== Supernatant proteome of human THP-1 cells 4 h after TNF plus cycloheximide versus untreated ==

THP-1 human monocytic cells were treated with tumour necrosis factor (TNF) together with cycloheximide, which blocks protein synthesis. Blocking synthesis prevents TNF from inducing protective genes and so pushes the cells into death, mainly by apoptosis. Proteins released into the culture medium 4 h after treatment were compared with those in the medium before treatment. Levels in a supernatant reflect release, shedding and breakdown, not expression inside the cells.

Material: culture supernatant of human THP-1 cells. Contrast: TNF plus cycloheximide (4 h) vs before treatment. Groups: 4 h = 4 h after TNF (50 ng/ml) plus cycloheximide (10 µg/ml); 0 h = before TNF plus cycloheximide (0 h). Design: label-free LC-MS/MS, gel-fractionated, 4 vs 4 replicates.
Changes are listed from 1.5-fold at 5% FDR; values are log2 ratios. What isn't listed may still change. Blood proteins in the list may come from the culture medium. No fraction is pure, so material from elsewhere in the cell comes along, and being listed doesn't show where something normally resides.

Of 1870 proteins compared, 221 were higher and 119 lower in “4 h” than in “0 h”.

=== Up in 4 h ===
* PTK7 | +5.7, 4/4 agree
* PAK2 | +4.9, 4/4 agree
* ATP2B1 | +4.0, 4/4 agree
* MRC2 | +3.9, 4/4 agree
* RAB10 | +3.9, 4/4 agree
* PTPRF | +3.7, 4/4 agree
* MYO1G | +3.7, 4/4 agree
* VLDLR | +3.7, 4/4 agree
* CNP | +3.7, 4/4 agree
* BSG | +3.6, 4/4 agree
* PECAM1 | +3.5, 4/4 agree
* PTPRC | +3.5, 4/4 agree
* ITGA5 | +3.2, 4/4 agree
* ATP5PB | +3.2, 4/4 agree
* ANPEP | +3.1, 4/4 agree
* FAF1 | +3.1, 3/3 agree
* SEPTIN9 | +3.0, 4/4 agree
* MYADM | +3.0, 4/4 agree
* CAB39 | +2.9, 4/4 agree
* LNPEP | +2.9, 4/4 agree
* ZMPSTE24 | +2.8, 4/4 agree
* LILRB4 | +2.7, 4/4 agree
* GNB1 | +2.7, 4/4 agree
* RAB35 | +2.7, 4/4 agree
* CPD | +2.6, 4/4 agree
* PRKCD | +2.6, 4/4 agree
* RAB21 | +2.6, 4/4 agree
* RAB8B | +2.6, 4/4 agree
* PHB1 | +2.6, 4/4 agree
* SPTBN1 | +2.6, 4/4 agree
* GNA13 | +2.5, 4/4 agree
* IQGAP2 | +2.5, 4/4 agree
* PSMD10 | +2.5, 4/4 agree
* RAB8A | +2.5, 4/4 agree
* SLC16A3 | +2.5, 4/4 agree
* GNAS | +2.5, 4/4 agree
* CD44 | +2.4, 4/4 agree
* F11R | +2.4, 4/4 agree
* RAC1 | +2.4, 4/4 agree
* RCOR1 | +2.4, 2/2 agree
* INSR | +2.4, 4/4 agree
* RAB13 | +2.3, 4/4 agree
* MT-CO2 | +2.3, 4/4 agree
* MYO18A | +2.3, 4/4 agree
* GLO1 | +2.3, 4/4 agree
* SLC3A2 | +2.3, 4/4 agree
* GNAI3 | +2.3, 4/4 agree
* PDCD10 | +2.2, 4/4 agree
* YKT6 | +2.2, 4/4 agree
* ESYT1 | +2.1, 4/4 agree
* HINT1 | +2.1, 4/4 agree
* RAB11B | +2.0, 4/4 agree
* RPN2 | +2.0, 4/4 agree
* BZW1 | +2.0, 4/4 agree
* SPTAN1 | +2.0, 4/4 agree
* ATP1A1 | +2.0, 4/4 agree
* DIP2B | +2.0, 4/4 agree
* TFRC | +2.0, 4/4 agree
* ADGRL2 | +2.0, 4/4 agree
* DOCK8 | +2.0, 4/4 agree
* SNAP23 | +2.0, 4/4 agree
* PTPRS | +2.0, 4/4 agree
* NEO1 | +2.0, 4/4 agree
* SLC7A5 | +2.0, 4/4 agree
* EPB41L2 | +1.9, 4/4 agree
* NCSTN | +1.9, 4/4 agree
* DCTN1 | +1.9, 4/4 agree
* ARHGDIB | +1.9, 4/4 agree
* NIBAN1 | +1.9, 4/4 agree
* ABCE1 | +1.9, 3/3 agree
* ATP1B3 | +1.9, 4/4 agree
* EPHA7 | +1.9, 4/4 agree
* PRDX3 | +1.9, 4/4 agree
* VDAC2 | +1.8, 4/4 agree
* RHOG | +1.8, 4/4 agree
* SORT1 | +1.8, 4/4 agree
* GPC4 | +1.8, 4/4 agree
* DDAH1 | +1.8, 4/4 agree
* CLUH | +1.8, 4/4 agree
* ITGA4 | +1.8, 4/4 agree
* ERLIN1 | +1.8, 4/4 agree
* STOM | +1.8, 4/4 agree
* VDAC1 | +1.8, 4/4 agree
* ZYX | +1.7, 4/4 agree
* FERMT3 | +1.7, 4/4 agree
* RAP1B/RAP1BL | +1.7, 4/4 agree
* CLASP2 | +1.7, 4/4 agree
* SLC16A1 | +1.7, 4/4 agree
* ITGB1 | +1.7, 4/4 agree
* UBAP2L | +1.7, 4/4 agree
* GNAI2 | +1.6, 4/4 agree
* ARHGEF1 | +1.6, 3/3 agree
* RAB18 | +1.6, 4/4 agree
* TAOK3 | +1.6, 4/4 agree
* RAB5C | +1.6, 4/4 agree
* HLA-A | +1.6, 4/4 agree
* DYNC1H1 | +1.5, 4/4 agree
* RAB4A | +1.5, 4/4 agree
* UNC13D | +1.5, 2/2 agree
* IGF2R | +1.5, 4/4 agree
* RAB1A | +1.5, 4/4 agree
* RAB14 | +1.5, 4/4 agree
* DOCK10 | +1.5, 4/4 agree
* GNA11/GNA14 | +1.5, 4/4 agree
* PITRM1 | +1.5, 4/4 agree
* DAD1 | +1.5, 4/4 agree
* ANKFY1 | +1.5, 4/4 agree
* FLII | +1.4, 4/4 agree
* ALCAM | +1.4, 4/4 agree
* HEBP1 | +1.4, 4/4 agree
* NRAS | +1.4, 4/4 agree
* COPS5 | +1.4, 4/4 agree
* SLK | +1.4, 4/4 agree
* RPE | +1.4, 4/4 agree
* RHOA | +1.4, 4/4 agree
* SLC25A3 | +1.4, 4/4 agree
* EIF4G1 | +1.4, 4/4 agree
* RMDN1 | +1.3, 4/4 agree
* AGFG1 | +1.3, 3/3 agree
* PITPNB | +1.3, 4/4 agree
* EEA1 | +1.3, 4/4 agree
* PIP4K2A | +1.3, 4/4 agree
* ARHGAP45 | +1.3, 4/4 agree
* RAP2B | +1.3, 4/4 agree
* MSN | +1.2, 4/4 agree
* STXBP2 | +1.2, 4/4 agree
* RAB1B | +1.2, 4/4 agree
* GSTK1 | +1.2, 4/4 agree
* ARF6 | +1.2, 4/4 agree
* SDF2L1 | +1.2, 4/4 agree
* CDC42 | +1.2, 4/4 agree
* RET | +1.2, 4/4 agree
* HLA-B | +1.2, 4/4 agree
* ATP5MF | +1.2, 4/4 agree
* ABHD14B | +1.1, 4/4 agree
* CTPS1 | +1.1, 4/4 agree
* RHEB | +1.1, 4/4 agree
* KTN1 | +1.1, 4/4 agree
* UPF1 | +1.1, 4/4 agree
* CTSC | +1.1, 4/4 agree
* TNFAIP8 | +1.1, 4/4 agree
* RAB7A | +1.1, 4/4 agree
* HK1 | +1.1, 4/4 agree
* CMPK1 | +1.1, 4/4 agree
* FKBP1A | +1.0, 4/4 agree
* NCKAP1L | +1.0, 4/4 agree
* INPP5D | +1.0, 4/4 agree
* COMT | +1.0, 4/4 agree
* NAPG | +1.0, 4/4 agree
* ARCN1 | +1.0, 4/4 agree
* TOMM22 | +1.0, 4/4 agree
* QARS1 | +1.0, 4/4 agree
* TPT1 | +1.0, 4/4 agree
* UBA6 | +1.0, 4/4 agree
* MARCKSL1 | +0.9, 4/4 agree
* HDLBP | +0.9, 4/4 agree
* CAD | +0.9, 4/4 agree
* LONP1 | +0.9, 4/4 agree
* DIAPH1 | +0.9, 4/4 agree
* MYO1F | +0.9, 4/4 agree
* GART | +0.9, 4/4 agree
* UBE2T | +0.9, 4/4 agree
* IMPDH2 | +0.9, 4/4 agree
* CYB5B | +0.9, 4/4 agree
* PDCD4 | +0.9, 4/4 agree
* SSR4 | +0.9, 4/4 agree
* VAT1 | +0.9, 4/4 agree
* CYFIP1 | +0.9, 4/4 agree
* TFG | +0.8, 4/4 agree
* SAR1A | +0.8, 4/4 agree
* IQGAP1 | +0.8, 4/4 agree
* TOMM20 | +0.8, 4/4 agree
* UBE2K | +0.8, 4/4 agree
* LARS1 | +0.8, 4/4 agree
* G6PD | +0.8, 4/4 agree
* PRPSAP2 | +0.8, 4/4 agree
* RAB5B | +0.8, 4/4 agree
* CSF1R | +0.8, 4/4 agree
* BLVRB | +0.8, 4/4 agree
* CORO1A | +0.8, 4/4 agree
* TXN | +0.7, 4/4 agree
* USO1 | +0.7, 4/4 agree
* RAB2A | +0.7, 4/4 agree
* GSTP1 | +0.7, 4/4 agree
* CBX5 | +0.7, 4/4 agree
* PAICS | +0.7, 4/4 agree
* LRPPRC | +0.7, 4/4 agree
* EIF3A | +0.7, 4/4 agree
* GPX1 | +0.7, 4/4 agree
* MYO6 | +0.6, 4/4 agree
* PARK7 | +0.6, 4/4 agree
* PSMA2 | +0.6, 4/4 agree
* ATP5F1C | +0.6, 4/4 agree
* PPA1 | +0.6, 4/4 agree
* USP14 | +0.6, 4/4 agree

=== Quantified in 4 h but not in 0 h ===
* LAIR1 | 4/4 replicates
* HLA-C | 4/4 replicates
* VAMP8 | 4/4 replicates
* EHD1 | 4/4 replicates
* ATP5PO | 4/4 replicates
* AK1 | 4/4 replicates
* RTN3 | 4/4 replicates
* RAB5A | 4/4 replicates
* LRRC57 | 4/4 replicates
* GNB4 | 4/4 replicates
* SIRPA/SIRPB1 | 4/4 replicates
* NIT1 | 4/4 replicates
* SEC61A1 | 4/4 replicates
* PTGES2 | 4/4 replicates
* GOLGA7 | 4/4 replicates
* NECTIN2 | 4/4 replicates
* RAB31 | 4/4 replicates
* FARSB | 4/4 replicates
* STX4 | 4/4 replicates
* PUDP | 4/4 replicates
* RAB22A | 4/4 replicates
* SCAMP2 | 4/4 replicates
* PGRMC1 | 4/4 replicates
* DNAJC5 | 4/4 replicates
* DOCK2 | 4/4 replicates
* ATP2B4 | 4/4 replicates

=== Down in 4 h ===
* MCM5 | -3.6, 4/4 agree
* MCM7 | -2.9, 4/4 agree
* NAGLU | -2.9, 2/2 agree
* QSOX1 | -2.5, 4/4 agree
* SERPINF1 | -2.3, 4/4 agree
* NSUN2 | -2.1, 2/2 agree
* MPO | -2.0, 4/4 agree
* GLTP | -1.9, 3/3 agree
* PDAP1 | -1.8, 3/3 agree
* UBA2 | -1.8, 4/4 agree
* CLSTN1 | -1.7, 4/4 agree
* LRG1 | -1.7, 3/3 agree
* CAST | -1.7, 2/2 agree
* PSMC4 | -1.6, 4/4 agree
* DPY30 | -1.6, 4/4 agree
* MCM3 | -1.6, 4/4 agree
* OGFR | -1.6, 4/4 agree
* ACO2 | -1.6, 4/4 agree
* DHX15 | -1.5, 3/3 agree
* WDR12 | -1.5, 4/4 agree
* EPS15 | -1.5, 2/2 agree
* SDF4 | -1.4, 4/4 agree
* SSRP1 | -1.4, 4/4 agree
* RRM1 | -1.4, 4/4 agree
* PSMD2 | -1.4, 4/4 agree
* USP48 | -1.4, 2/2 agree
* HAT1 | -1.4, 4/4 agree
* KHSRP | -1.4, 4/4 agree
* ECM1 | -1.4, 4/4 agree
* FEN1 | -1.3, 4/4 agree
* GNS | -1.3, 3/3 agree
* UBE3A | -1.3, 3/3 agree
* LAGE3 | -1.3, 4/4 agree
* PPIC | -1.3, 4/4 agree
* KDM1A | -1.3, 4/4 agree
* HNRNPUL1 | -1.3, 4/4 agree
* SRGN | -1.3, 4/4 agree
* USP5 | -1.2, 4/4 agree
* CASP3 | -1.2, 3/3 agree
* KPNB1 | -1.2, 4/4 agree
* RCN2 | -1.2, 2/2 agree
* SNRPA1 | -1.2, 4/4 agree
* NID1 | -1.2, 4/4 agree
* FKBP5 | -1.2, 4/4 agree
* HNRNPA0 | -1.2, 4/4 agree
* AGT | -1.2, 4/4 agree
* DDX39A | -1.2, 4/4 agree
* LGALS3BP | -1.1, 4/4 agree
* PPP2R2A | -1.1, 4/4 agree
* PTMA | -1.1, 4/4 agree
* IGFBP2 | -1.1, 4/4 agree
* EWSR1 | -1.1, 4/4 agree
* FH | -1.1, 4/4 agree
* PA2G4 | -1.1, 4/4 agree
* SAMHD1 | -1.1, 4/4 agree
* ARG1 | -1.1, 4/4 agree
* TRIM28 | -1.1, 4/4 agree
* HSPA4L | -1.1, 4/4 agree
* SERPINB8 | -1.1, 4/4 agree
* EMILIN2 | -1.1, 4/4 agree
* POLE3 | -1.1, 4/4 agree
* PRKCSH | -1.0, 4/4 agree
* HNRNPC | -1.0, 4/4 agree
* SF3B1 | -1.0, 4/4 agree
* CFD | -1.0, 4/4 agree
* IL1RN | -1.0, 3/3 agree
* SERPINH1 | -1.0, 4/4 agree
* NUCB2 | -1.0, 4/4 agree
* RPA1 | -1.0, 2/2 agree
* CPSF6 | -1.0, 4/4 agree
* HNRNPR | -1.0, 4/4 agree
* EIF4H | -1.0, 4/4 agree
* ASF1B | -1.0, 4/4 agree
* AZU1 | -1.0, 4/4 agree
* COL1A2 | -1.0, 4/4 agree
* RCN3 | -0.9, 3/3 agree
* LSM3 | -0.9, 3/3 agree
* SUMF2 | -0.9, 4/4 agree
* NASP | -0.9, 4/4 agree
* ENO1 | -0.9, 4/4 agree
* SET/SETSIP | -0.9, 4/4 agree
* MAT2A | -0.9, 4/4 agree
* MCM6 | -0.9, 4/4 agree
* PSMC2 | -0.9, 4/4 agree
* FABP3 | -0.9, 2/2 agree
* TPRKB | -0.9, 4/4 agree
* SSB | -0.9, 4/4 agree
* BLMH | -0.9, 4/4 agree
* EXOSC2 | -0.9, 4/4 agree
* H2AC18/H2AC20/H2AC11/… | -0.9, 4/4 agree
* FN1 | -0.8, 4/4 agree
* EXOSC4 | -0.8, 4/4 agree
* PDHB | -0.8, 4/4 agree
* MCM2 | -0.8, 4/4 agree
* WDR5 | -0.8, 4/4 agree
* HNRNPF | -0.8, 4/4 agree
* SKIC8 | -0.8, 4/4 agree
* HSPH1 | -0.8, 4/4 agree
* NSFL1C | -0.8, 4/4 agree
* S100A9 | -0.7, 4/4 agree
* CBX3 | -0.7, 4/4 agree
* ANP32E | -0.7, 4/4 agree
* DCPS | -0.7, 4/4 agree
* RBBP7 | -0.7, 4/4 agree
* SAE1 | -0.7, 4/4 agree
* XRCC6 | -0.7, 4/4 agree
* BCCIP | -0.7, 4/4 agree
* APLP2 | -0.7, 4/4 agree
* HNRNPU | -0.7, 4/4 agree
* HSP90AA1 | -0.7, 4/4 agree
* TIMM13 | -0.6, 4/4 agree
* PFDN2 | -0.6, 4/4 agree
* EIF4A3 | -0.6, 4/4 agree
* HMGN1 | -0.6, 4/4 agree
* HSP90AB1 | -0.6, 4/4 agree
* C3 | -0.6, 4/4 agree
* XRCC5 | -0.6, 4/4 agree
* CTSL | -0.6, 4/4 agree
* AGA | -0.6, 4/4 agree

Many of the proteins that rose are plasma membrane or membrane-trafficking proteins. Examples are PTK7, the calcium pump ATP2B1, the phosphatases PTPRF and PTPRC (CD45), PECAM1, basigin, integrin alpha-5, aminopeptidase N and several Rab GTPases. This fits the release of membrane fragments or vesicles as cells begin to die. Proteins that fell include the replicative helicase subunits MCM2, MCM3, MCM5 and MCM7, along with secreted or granule proteins such as QSOX1, pigment epithelium-derived factor and myeloperoxidase.